Escherichia coli pxpC, 5-oxoprolinase subunit C [P75745]

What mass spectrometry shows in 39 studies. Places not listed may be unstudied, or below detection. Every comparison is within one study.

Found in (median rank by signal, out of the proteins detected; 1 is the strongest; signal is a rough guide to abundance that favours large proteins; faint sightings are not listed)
• cultured cells: rank 930 of 2100 (32 studies, middle half 820 to 1200)
• cultured cells (Escherichia coli with Escherichia phage hildybeyeler): rank 1100 of 2400 (1 study)
• biofilm: rank 1300 of 2100 (2 studies, 1100 to 1500)
• cultured cells (Escherichia coli with Escherichia virus T7): rank 1500 of 2700 (1 study)

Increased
• OOPS interphase (protein-RNA adducts) from UV-cross-linked Escherichia coli K-12 DH5α cells grown in M9LB medium; early stationary phase vs exponential phase: 1.6x (n=3)
• Escherichia coli K-12 MG1655 cultures; lon E240K suppressor vs rnpA49 parent, both at 30 C: 1.7x (n=2)
• Escherichia coli BLR(DE3) cells grown in Luria Bertani broth; stationary phase (22 h) vs exponential phase (3 h): 3.7x (n=5)

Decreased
• Escherichia coli W3110 Δrha cells carrying a rhamnose-inducible expression vector, grown in LB; periplasmic hGH production (Hbp signal peptide) vs empty vector: quantified only in empty vector (n=3)
• Escherichia coli K-12 MG1655 cells grown in MOPS glucose minimal medium; aerobic vs anaerobic growth, wild type: 1.7x (n=3)
• Escherichia coli K-12 cells growing in LB; 90 min outgrowth vs stationary phase (0 min): 1.9x (n=2)
• Escherichia coli K-12 MG1655 cultures in minimal medium; 0.95 mM glyphosate from start (chronic) vs vehicle control: 1.9x (n=3)